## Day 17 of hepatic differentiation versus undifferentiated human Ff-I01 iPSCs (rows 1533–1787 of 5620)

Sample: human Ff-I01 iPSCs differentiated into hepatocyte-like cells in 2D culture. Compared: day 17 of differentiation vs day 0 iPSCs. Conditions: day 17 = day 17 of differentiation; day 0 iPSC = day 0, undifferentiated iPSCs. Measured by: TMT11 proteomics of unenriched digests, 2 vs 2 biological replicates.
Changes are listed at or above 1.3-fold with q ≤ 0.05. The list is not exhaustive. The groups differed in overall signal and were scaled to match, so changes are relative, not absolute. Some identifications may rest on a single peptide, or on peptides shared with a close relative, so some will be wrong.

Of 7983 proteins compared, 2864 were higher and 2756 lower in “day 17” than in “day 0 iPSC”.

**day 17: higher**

| Symbol | Protein name | Fold change | Consistent replicates | q |
| --- | --- | --- | --- | --- |
| DKFZp566H1924 | Neuroplastin | 7.4x | 2/2 | 0.0001 |
| HGD | Homogentisate 1,2-dioxygenase | 7.4x | 2/2 | 0.01 |
| STEAP2 | Metalloreductase STEAP2 | 7.4x | 2/2 | 0.0005 |
| ADCY6 | Adenylate cyclase type 6 | 7.4x | 2/2 | 0.002 |
| FBLN1 | Fibulin-1 | 7.4x | 2/2 | 0.0002 |
| PLCD1 | 1-phosphatidylinositol 4,5-bisphosphate phosphodiesterase delta-1 | 7.4x | 2/2 | 0.0001 |
| ERG28 | Ergosterol biosynthetic protein 28 homolog | 7.4x | 2/2 | 0.0002 |
| MACROH2A2 | Core histone macro-H2A.2 | 7.4x | 2/2 | 0.0002 |
| KALRN | Kalirin | 7.3x | 2/2 | 0.002 |
| SLIT3 | Slit homolog 3 protein | 7.3x | 2/2 | 0.0003 |
| AGPAT1 | 1-acyl-sn-glycerol-3-phosphate acyltransferase alpha | 7.3x | 2/2 | 0.0002 |
| ACADM | Medium-chain specific acyl-CoA dehydrogenase, mitochondrial | 7.3x | 2/2 | 0.0001 |
| RDH10 | Retinol dehydrogenase 10 | 7.3x | 2/2 | 0.001 |
| COL4A5 | Collagen alpha-5(IV) chain | 7.3x | 2/2 | 0.003 |
| BAD | Bcl2-associated agonist of cell death | 7.3x | 2/2 | 0.0006 |
| PRDX4 | Peroxiredoxin-4 | 7.3x | 2/2 | 0.0001 |
| ATP1B1 | Sodium/potassium-transporting ATPase subunit beta-1 | 7.3x | 2/2 | 0.0001 |
| RAB29 | Ras-related protein Rab-7L1 | 7.3x | 2/2 | 0.0006 |
| FAF2 | FAS-associated factor 2 | 7.3x | 2/2 | 0.0001 |
| ANO6 | Anoctamin-6 | 7.3x | 2/2 | 0.0001 |
| RAP1B | Ras-related protein Rap-1b | 7.3x | 2/2 | 8e-05 |
| LAD1 | Ladinin-1 | 7.3x | 2/2 | 0.0005 |
| INF2 | Inverted formin-2 | 7.3x | 2/2 | 0.0001 |
| LRPAP1 | Alpha-2-macroglobulin receptor-associated protein | 7.3x | 2/2 | 0.0001 |
| FRZB | Secreted frizzled-related protein 3 | 7.3x | 2/2 | 0.0007 |
| CALR | Calreticulin | 7.3x | 2/2 | 8e-05 |
| CAPN5 | Calpain-5 | 7.3x | 2/2 | 0.0001 |
| PNKD | Probable thioesterase PNKD | 7.3x | 2/2 | 0.0004 |
| GCAT | 2-amino-3-ketobutyrate coenzyme A ligase, mitochondrial | 7.3x | 2/2 | 0.0003 |
| PDP1 | [Pyruvate dehydrogenase [acetyl-transferring]]-phosphatase 1, mitochondrial | 7.3x | 2/2 | 0.0002 |
| SVIL | Supervillin | 7.2x | 2/2 | 0.0001 |
| CD151 | CD151 antigen | 7.2x | 2/2 | 0.0006 |
| BORCS6 | BLOC-1-related complex subunit 6 | 7.2x | 2/2 | 0.0003 |
| ARMCX3 | Armadillo repeat-containing X-linked protein 3 | 7.2x | 2/2 | 0.0001 |
| TMEM97 | Sigma intracellular receptor 2 | 7.2x | 2/2 | 0.0003 |
| CDH2 | Cadherin-2 | 7.2x | 2/2 | 0.0001 |
| MYO5B | Unconventional myosin-Vb | 7.2x | 2/2 | 0.002 |
| ELL2 | RNA polymerase II elongation factor ELL2 | 7.2x | 2/2 | 0.001 |
| PPT2 | Lysosomal thioesterase PPT2 | 7.2x | 2/2 | 0.0007 |
| ABHD10 | Palmitoyl-protein thioesterase ABHD10, mitochondrial | 7.2x | 2/2 | 0.0001 |
| LRP1 | Prolow-density lipoprotein receptor-related protein 1 | 7.2x | 2/2 | 8e-05 |
| PLD3 | 5'-3' exonuclease PLD3 | 7.2x | 2/2 | 0.0001 |
| APOOL | MICOS complex subunit MIC27 | 7.1x | 2/2 | 0.0002 |
| ALDH1L1 | Cytosolic 10-formyltetrahydrofolate dehydrogenase | 7.1x | 2/2 | 0.0004 |
| SLC25A3 | Solute carrier family 25 member 3 | 7.1x | 2/2 | 8e-05 |
| DERL2 | Derlin-2 | 7.1x | 2/2 | 0.0007 |
| SLC26A6 | Solute carrier family 26 member 6 | 7.1x | 2/2 | 0.0003 |
| LMAN2 | Vesicular integral-membrane protein VIP36 | 7x | 2/2 | 9e-05 |
| PDIA4 | Protein disulfide-isomerase A4 | 7x | 2/2 | 8e-05 |
| GLDC | Glycine dehydrogenase (decarboxylating), mitochondrial | 7x | 2/2 | 0.0001 |
| CTDSP1 | Carboxy-terminal domain RNA polymerase II polypeptide A small phosphatase 1 | 7x | 2/2 | 0.001 |
| ENTPD8 | Ectonucleoside triphosphate diphosphohydrolase 8 | 7x | 2/2 | 0.003 |
| LRP10 | Low-density lipoprotein receptor-related protein 10 | 7x | 2/2 | 0.005 |
| ITGA1 | Integrin alpha-1 | 7x | 2/2 | 0.0007 |
| FKBP2 | Peptidyl-prolyl cis-trans isomerase FKBP2 | 7x | 2/2 | 0.0001 |
| SLC2A10 | Solute carrier family 2, facilitated glucose transporter member 10 | 7x | 2/2 | 0.02 |
| ZFYVE27 | Protrudin | 7x | 2/2 | 0.001 |
| JUP | Junction plakoglobin | 7x | 2/2 | 9e-05 |
| MOCS1 | Molybdenum cofactor biosynthesis protein 1 | 6.9x | 2/2 | 0.004 |
| ST7 | Suppressor of tumorigenicity 7 protein | 6.9x | 2/2 | 0.001 |
| TMED4 | Transmembrane emp24 domain-containing protein 4 | 6.9x | 2/2 | 0.0001 |
| ARR3 | Arrestin-C | 6.9x | 2/2 | 0.001 |
| SEC11C | Signal peptidase complex catalytic subunit SEC11 | 6.9x | 2/2 | 0.0006 |
| SLC25A5 | ADP/ATP translocase 2 | 6.9x | 2/2 | 0.0001 |
| SRPRB | Signal recognition particle receptor subunit beta | 6.9x | 2/2 | 0.0001 |
| GOLGA2 | Golgin subfamily A member 2 | 6.9x | 2/2 | 0.0001 |
| AIFM1 | Apoptosis-inducing factor 1, mitochondrial | 6.9x | 2/2 | 9e-05 |
| EXT1 | Exostosin-1 | 6.9x | 2/2 | 0.0008 |
| TIMP3 | Metalloproteinase inhibitor 3 | 6.9x | 2/2 | 0.003 |
| ACOX3 | Peroxisomal acyl-coenzyme A oxidase 3 | 6.8x | 2/2 | 0.0001 |
| KTN1 | Kinectin | 6.8x | 2/2 | 9e-05 |
| C8orf82 | UPF0598 protein C8orf82 | 6.8x | 2/2 | 0.0002 |
| TMEM14C | Transmembrane protein 14C | 6.8x | 2/2 | 0.001 |
| TJP3 | Tight junction protein ZO-3 | 6.8x | 2/2 | 0.0002 |
| FAR1 | Fatty acyl-CoA reductase 1 | 6.8x | 2/2 | 0.0002 |
| SIRPA | Tyrosine-protein phosphatase non-receptor type substrate 1 | 6.8x | 2/2 | 0.0007 |
| GOSR2 | Golgi SNAP receptor complex member 2 | 6.8x | 2/2 | 0.0001 |
| IQGAP2 | Ras GTPase-activating-like protein IQGAP2 | 6.8x | 2/2 | 9e-05 |
| LRRC1 | Leucine-rich repeat-containing protein 1 | 6.8x | 2/2 | 0.003 |
| B4GAT1 | Beta-1,4-glucuronyltransferase 1 | 6.8x | 2/2 | 0.003 |
| PATJ | InaD-like protein | 6.8x | 2/2 | 0.0002 |
| MTCH2 | Mitochondrial carrier homolog 2 | 6.8x | 2/2 | 0.0001 |
| SQLE | Squalene monooxygenase | 6.8x | 2/2 | 0.0001 |
| S100A10 | Protein S100-A10 | 6.8x | 2/2 | 0.0003 |
| NNT | NAD(P) transhydrogenase, mitochondrial | 6.7x | 2/2 | 0.0001 |
| FKBP14 | Peptidyl-prolyl cis-trans isomerase FKBP14 | 6.7x | 2/2 | 0.0002 |
| LMAN1 | Protein ERGIC-53 | 6.7x | 2/2 | 0.0001 |
| SELS | Selenoprotein S | 6.7x | 2/2 | 0.0002 |
| EHBP1L1 | EH domain-binding protein 1-like protein 1 | 6.7x | 2/2 | 0.003 |
| PIK3C2B | Phosphatidylinositol 4-phosphate 3-kinase C2 domain-containing subunit beta | 6.7x | 2/2 | 0.03 |
| GOLGA3 | Golgin subfamily A member 3 | 6.7x | 2/2 | 0.0001 |
| ADPGK | ADP-dependent glucokinase | 6.7x | 2/2 | 0.0001 |
| USP30 | Ubiquitin carboxyl-terminal hydrolase | 6.7x | 2/2 | 0.01 |
| CSNK1G1 | Casein kinase I isoform gamma-1 | 6.7x | 2/2 | 0.0004 |
| PPL | Periplakin | 6.7x | 2/2 | 0.0002 |
| MYORG | Myogenesis-regulating glycosidase | 6.7x | 2/2 | 0.0002 |
| ARSB | Arylsulfatase B | 6.7x | 2/2 | 0.003 |
| IHH | Indian hedgehog protein | 6.7x | 2/2 | 0.004 |
| PNMA3 | Paraneoplastic antigen Ma3 | 6.7x | 2/2 | 0.002 |
| TM9SF3 | Transmembrane 9 superfamily member 3 | 6.7x | 2/2 | 0.0001 |
| AKR1B10 | Aldo-keto reductase family 1 member B10 | 6.6x | 2/2 | 0.005 |
| GOT2 | Aspartate aminotransferase, mitochondrial | 6.6x | 2/2 | 0.0004 |
| DNAJC1 | DnaJ homolog subfamily C member 1 | 6.6x | 2/2 | 0.0002 |
| SLC1A3 | Excitatory amino acid transporter 1 | 6.6x | 2/2 | 0.002 |
| TMCO1 | Calcium load-activated calcium channel | 6.6x | 2/2 | 0.0002 |
| PALM2AKAP2 | PALM2-AKAP2 fusion protein | 6.6x | 2/2 | 0.0001 |
| PLPP1 | Phospholipid phosphatase 1 | 6.6x | 2/2 | 0.003 |
| OS9 | Protein OS-9 | 6.6x | 2/2 | 0.0002 |
| DAG1 | Dystroglycan 1 | 6.6x | 2/2 | 0.0002 |
| ALCAM | CD166 antigen | 6.6x | 2/2 | 0.0001 |
| MERTK | Receptor protein-tyrosine kinase | 6.6x | 2/2 | 0.0003 |
| LAMA5 | Laminin subunit alpha-5 | 6.5x | 2/2 | 0.0001 |
| HTD2 | Hydroxyacyl-thioester dehydratase type 2, mitochondrial | 6.5x | 2/2 | 0.001 |
| DNAJB9 | DnaJ homolog subfamily B member 9 | 6.5x | 2/2 | 0.0009 |
| VAMP3 | Vesicle-associated membrane protein 3 | 6.5x | 2/2 | 0.0003 |
| LYRM2 | LYR motif-containing protein 2 | 6.5x | 2/2 | 0.001 |
| VDAC1 | Non-selective voltage-gated ion channel VDAC1 | 6.5x | 2/2 | 9e-05 |
| GRAMD4 | GRAM domain-containing protein 4 | 6.5x | 2/2 | 0.001 |
| PEX16 | Peroxisomal membrane protein PEX16 | 6.5x | 2/2 | 0.002 |
| COX19 | Cytochrome c oxidase assembly protein COX19 | 6.5x | 2/2 | 0.0003 |
| D2HGDH | D-2-hydroxyglutarate dehydrogenase, mitochondrial | 6.5x | 2/2 | 0.0002 |
| YIPF6 | Protein YIPF6 | 6.5x | 2/2 | 0.0002 |
| PBLD | Phenazine biosynthesis-like domain-containing protein | 6.4x | 2/2 | 0.0007 |
| TACO1 | Translational activator of cytochrome c oxidase 1 | 6.4x | 2/2 | 0.0001 |
| ECI2 | Enoyl-CoA delta isomerase 2 | 6.4x | 2/2 | 9e-05 |
| ARL8B | ADP-ribosylation factor-like protein 8B | 6.4x | 2/2 | 0.0002 |
| RHBDF2 | Inactive rhomboid protein 2 | 6.4x | 2/2 | 0.0005 |
| KCNK1 | Potassium channel subfamily K member 1 | 6.4x | 2/2 | 0.003 |

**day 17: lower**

| Gene | Description | Fold change | Consistent replicates | q |
| --- | --- | --- | --- | --- |
| PPP2CA | Serine/threonine-protein phosphatase 2A catalytic subunit alpha isoform | 4.9x | 2/2 | 0.0007 |
| HLTF | Helicase-like transcription factor | 4.9x | 2/2 | 0.0004 |
| SHF | Src homology 2 domain containing F | 4.9x | 2/2 | 0.009 |
| MRFAP1 | MORF4 family-associated protein 1 | 4.9x | 2/2 | 0.0008 |
| TTI1 | TELO2-interacting protein 1 homolog | 4.9x | 2/2 | 0.0009 |
| PPP2CB | Serine/threonine-protein phosphatase 2A catalytic subunit beta isoform | 4.9x | 2/2 | 0.0008 |
| EEF2 | Elongation factor 2 | 4.9x | 2/2 | 0.0005 |
| PPIA | Peptidyl-prolyl cis-trans isomerase A | 4.9x | 2/2 | 0.0002 |
| CCT2 | T-complex protein 1 subunit beta | 4.8x | 2/2 | 0.0001 |
| COL4A6 | Collagen alpha-6(IV) chain | 4.8x | 2/2 | 0.005 |
| TALDO1 | Transaldolase | 4.8x | 2/2 | 0.0006 |
| CNBP | CCHC-type zinc finger nucleic acid binding protein | 4.8x | 2/2 | 0.002 |
| DPH5 | Diphthine methyl ester synthase | 4.8x | 2/2 | 0.0004 |
| FADD | FAS-associated death domain protein | 4.8x | 2/2 | 0.0005 |
| USP5 | Ubiquitin carboxyl-terminal hydrolase 5 | 4.8x | 2/2 | 0.0002 |
| HSP90AA1 | Heat shock protein HSP 90-alpha | 4.8x | 2/2 | 0.0001 |
| MME | Neprilysin | 4.8x | 2/2 | 0.002 |
| UBE2I | SUMO-conjugating enzyme UBC9 | 4.8x | 2/2 | 0.0002 |
| UBFD1 | Ubiquitin domain-containing protein UBFD1 | 4.8x | 2/2 | 0.0004 |
| HBS1L | HBS1-like protein | 4.8x | 2/2 | 0.0002 |
| MAP2K7 | Dual specificity mitogen-activated protein kinase kinase 7 | 4.8x | 2/2 | 0.0005 |
| MAPRE1 | Microtubule-associated protein RP/EB family member 1 | 4.8x | 2/2 | 0.0002 |
| CTU2 | Cytoplasmic tRNA 2-thiolation protein 2 | 4.8x | 2/2 | 0.002 |
| CWC27 | Spliceosome-associated protein CWC27 homolog | 4.8x | 2/2 | 0.0005 |
| OLA1 | Obg-like ATPase 1 | 4.8x | 2/2 | 0.0006 |
| MELK | Maternal embryonic leucine zipper kinase | 4.8x | 2/2 | 0.003 |
| ARIH1 | E3 ubiquitin-protein ligase ARIH1 | 4.8x | 2/2 | 0.0002 |
| USP28 | Ubiquitin carboxyl-terminal hydrolase 28 | 4.8x | 2/2 | 0.0005 |
| GEMIN2 | Gem-associated protein 2 | 4.8x | 2/2 | 0.0006 |
| NTMT1 | N-terminal Xaa-Pro-Lys N-methyltransferase 1 | 4.8x | 2/2 | 0.0009 |
| TRIR | Telomerase RNA component interacting RNase | 4.7x | 2/2 | 0.0006 |
| FAM83D | Protein FAM83D | 4.7x | 2/2 | 0.002 |
| SRI | Sorcin | 4.7x | 2/2 | 0.0002 |
| TLE1 | Transducin-like enhancer protein 1 | 4.7x | 2/2 | 0.0005 |
| RPE | Ribulose-phosphate 3-epimerase | 4.7x | 2/2 | 0.0009 |
| ZNF532 | Zinc finger protein 532 | 4.7x | 2/2 | 0.002 |
| PSMD10 | 26S proteasome non-ATPase regulatory subunit 10 | 4.7x | 2/2 | 0.0005 |
| GEMIN6 | Gem-associated protein 6 | 4.7x | 2/2 | 0.0006 |
| PTPA | Serine/threonine-protein phosphatase 2A activator | 4.7x | 2/2 | 0.001 |
| FHL3 | Four and a half LIM domains protein 3 | 4.7x | 2/2 | 0.0007 |
| APRT | Adenine phosphoribosyltransferase | 4.7x | 2/2 | 0.0007 |
| ZMYM1 | Zinc finger MYM-type protein 1 | 4.7x | 2/2 | 0.003 |
| RNF141 | RING finger protein 141 | 4.7x | 2/2 | 0.005 |
| COPS6 | COP9 signalosome complex subunit 6 | 4.7x | 2/2 | 0.0007 |
| CSDE1 | Cold shock domain-containing protein E1 | 4.7x | 2/2 | 0.0002 |
| NLRP2 | NACHT, LRR and PYD domains-containing protein 2 | 4.7x | 2/2 | 0.004 |
| GABPB1 | GA-binding protein subunit beta-1 | 4.7x | 2/2 | 0.01 |
| CEP43 | Centrosomal protein 43 | 4.7x | 2/2 | 0.0006 |
| HUWE1 | E3 ubiquitin-protein ligase HUWE1 | 4.7x | 2/2 | 0.0002 |
| EXOSC9 | Exosome complex component RRP45 | 4.7x | 2/2 | 0.0003 |
| SNCA | Alpha-synuclein | 4.7x | 2/2 | 0.0005 |
| STK38L | Serine/threonine-protein kinase 38-like | 4.7x | 2/2 | 0.004 |
| CUTC | Copper homeostasis protein cutC homolog | 4.7x | 2/2 | 0.002 |
| RSRC2 | Arginine/serine-rich coiled-coil protein 2 | 4.7x | 2/2 | 0.0004 |
| RPAP3 | RNA polymerase II-associated protein 3 | 4.7x | 2/2 | 0.0002 |
| HDGF | Hepatoma-derived growth factor | 4.7x | 2/2 | 0.0001 |
| ZMYM2 | Zinc finger MYM-type protein 2 | 4.7x | 2/2 | 0.0002 |
| GTF2A1 | Transcription initiation factor IIA subunit 1 | 4.7x | 2/2 | 0.0009 |
| DRG2 | Developmentally-regulated GTP-binding protein 2 | 4.7x | 2/2 | 0.0004 |
| GSTT1 | Glutathione S-transferase theta-1 | 4.7x | 2/2 | 0.001 |
| SIK3 | Serine/threonine-protein kinase SIK3 | 4.7x | 2/2 | 0.02 |
| COTL1 | Coactosin-like protein | 4.7x | 2/2 | 0.0003 |
| PARG | Poly(ADP-ribose) glycohydrolase | 4.6x | 2/2 | 0.002 |
| ELP2 | Elongator complex protein 2 | 4.6x | 2/2 | 0.0002 |
| NUDCD3 | NudC domain-containing protein 3 | 4.6x | 2/2 | 0.0004 |
| SETMAR | Histone-lysine N-methyltransferase SETMAR | 4.6x | 2/2 | 0.001 |
| PEA15 | Astrocytic phosphoprotein PEA-15 | 4.6x | 2/2 | 0.002 |
| GPS1 | COP9 signalosome complex subunit 1 | 4.6x | 2/2 | 0.0002 |
| UBR5 | E3 ubiquitin-protein ligase UBR5 | 4.6x | 2/2 | 0.0002 |
| SV2A | Synaptic vesicle glycoprotein 2A | 4.6x | 2/2 | 0.001 |
| ARIH2 | E3 ubiquitin-protein ligase ARIH2 | 4.6x | 2/2 | 0.003 |
| PUS7L | Pseudouridylate synthase PUS7L | 4.6x | 2/2 | 0.003 |
| ENO3 | Beta-enolase | 4.6x | 2/2 | 0.007 |
| FARSB | Phenylalanine--tRNA ligase beta subunit | 4.6x | 2/2 | 0.0002 |
| YWHAE | 14-3-3 protein epsilon | 4.6x | 2/2 | 0.0002 |
| TRIM37 | E3 ubiquitin-protein ligase TRIM37 | 4.6x | 2/2 | 0.007 |
| FBXO30 | F-box only protein 30 | 4.6x | 2/2 | 0.002 |
| SNAPC2 | snRNA-activating protein complex subunit 2 | 4.6x | 2/2 | 0.006 |
| ACTC1 | Actin, alpha cardiac muscle 1 | 4.6x | 2/2 | 0.002 |
| APEX1 | DNA repair nuclease/redox regulator APEX1 | 4.6x | 2/2 | 0.0002 |
| ATG7 | Ubiquitin-like modifier-activating enzyme ATG7 | 4.6x | 2/2 | 0.0006 |
| PALD1 | Paladin | 4.6x | 2/2 | 0.001 |
| CCT4 | T-complex protein 1 subunit delta | 4.6x | 2/2 | 0.0002 |
| SMC6 | Structural maintenance of chromosomes protein 6 | 4.6x | 2/2 | 0.0006 |
| MAP2K1 | Dual specificity mitogen-activated protein kinase kinase 1 | 4.6x | 2/2 | 0.0002 |
| NRD1 | Nardilysin | 4.6x | 2/2 | 0.0002 |
| GOT1 | Aspartate aminotransferase, cytoplasmic | 4.6x | 2/2 | 0.001 |
| RFC5 | Replication factor C subunit 5 | 4.6x | 2/2 | 0.0002 |
| METTL16 | RNA N(6)-adenosine-methyltransferase METTL16 | 4.6x | 2/2 | 0.0004 |
| DYNC2I2 | Cytoplasmic dynein 2 intermediate chain 2 | 4.6x | 2/2 | 0.006 |
| EIF4A1 | Eukaryotic initiation factor 4A-I | 4.5x | 2/2 | 0.0003 |
| BIRC5 | Baculoviral IAP repeat-containing protein 5 | 4.5x | 2/2 | 0.003 |
| USP22 | Ubiquitin carboxyl-terminal hydrolase 22 | 4.5x | 2/2 | 0.002 |
| RBBP7 | Histone-binding protein RBBP7 | 4.5x | 2/2 | 0.0004 |
| SRRM1 | Serine/arginine repetitive matrix protein 1 | 4.5x | 2/2 | 0.03 |
| RBBP9 | Serine hydrolase RBBP9 | 4.5x | 2/2 | 0.0007 |
| TFCP2 | Alpha-globin transcription factor CP2 | 4.5x | 2/2 | 0.0005 |
| RIN1 | Ras and Rab interactor 1 | 4.5x | 2/2 | 0.006 |
| MIF | Macrophage migration inhibitory factor | 4.5x | 2/2 | 0.002 |
| TONSL | Tonsoku-like protein | 4.5x | 2/2 | 0.004 |
| GTF2E1 | General transcription factor IIE subunit 1 | 4.5x | 2/2 | 0.0004 |
| CCT5 | T-complex protein 1 subunit epsilon | 4.5x | 2/2 | 0.0001 |
| GEMIN7 | Gem-associated protein 7 | 4.5x | 2/2 | 0.0009 |
| ZNF574 | Zinc finger protein 574 | 4.5x | 2/2 | 0.03 |
| PAPOLG | Poly(A) polymerase gamma | 4.5x | 2/2 | 0.005 |
| DDX59 | Probable ATP-dependent RNA helicase DDX59 | 4.5x | 2/2 | 0.001 |
| CPNE2 | Copine-2 | 4.5x | 2/2 | 0.001 |
| IRGQ | Immunity-related GTPase family Q protein | 4.5x | 2/2 | 0.0003 |
| NUDT5 | ADP-sugar pyrophosphatase | 4.5x | 2/2 | 0.0002 |
| EIF1 | Eukaryotic translation initiation factor 1 | 4.5x | 2/2 | 0.0004 |
| PA2G4 | Proliferation-associated protein 2G4 | 4.5x | 2/2 | 0.0002 |
| ZNF286A | Zinc finger protein 286A | 4.5x | 2/2 | 0.005 |
| NAA25 | N-alpha-acetyltransferase 25, NatB auxiliary subunit | 4.5x | 2/2 | 0.0008 |
| ZRANB3 | DNA annealing helicase and endonuclease ZRANB3 | 4.4x | 2/2 | 0.008 |
| PODXL | Podocalyxin | 4.4x | 2/2 | 0.0002 |
| TRMT1L | tRNA (guanine(27)-N(2))-dimethyltransferase | 4.4x | 2/2 | 0.0005 |
| PDCL3 | Phosducin-like protein 3 | 4.4x | 2/2 | 0.0007 |
| ABI2 | Abl interactor 2 | 4.4x | 2/2 | 0.0009 |
| SORCS2 | VPS10 domain-containing receptor SorCS2 | 4.4x | 2/2 | 0.01 |
| TRIM71 | E3 ubiquitin-protein ligase TRIM71 | 4.4x | 2/2 | 0.0003 |
| PYGO2 | Pygopus homolog 2 | 4.4x | 2/2 | 0.002 |
| CSRP2 | Cysteine and glycine-rich protein 2 | 4.4x | 2/2 | 0.002 |
| METTL2B | tRNA N(3)-cytidine methyltransferase METTL2B | 4.4x | 2/2 | 0.001 |
| SMG7 | Protein SMG7 | 4.4x | 2/2 | 0.002 |
| ORC6 | Origin recognition complex subunit 6 | 4.4x | 2/2 | 0.001 |
| PLCB3 | 1-phosphatidylinositol 4,5-bisphosphate phosphodiesterase beta-3 | 4.4x | 2/2 | 0.0005 |
| CMSS1 | Protein CMSS1 | 4.4x | 2/2 | 0.0003 |